# Probable short-chain dehydrogenase (PA1344) in Pseudomonas aeruginosa

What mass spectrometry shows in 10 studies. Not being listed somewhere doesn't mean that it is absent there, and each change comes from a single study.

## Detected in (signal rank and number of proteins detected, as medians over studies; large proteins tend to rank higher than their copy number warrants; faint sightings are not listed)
- cultured cells; rank 710 of 3100 (8 studies, middle half 480 to 1100)
- cultured cells (Pseudomonas aeruginosa with Pseudomonas phage WCHPA-P1); rank 930 of 3400 (1 study)
- cultured cells (Pseudomonas aeruginosa with Pseudomonas phage phiKZ); rank 920 of 3000 (2 studies, 610 to 1200)

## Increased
- hydrogen peroxide (2 h) vs untreated 2 h control, in Pseudomonas aeruginosa clinical isolate LESB58 grown in cation-adjusted Mueller-Hinton broth: 1.9× (n=4)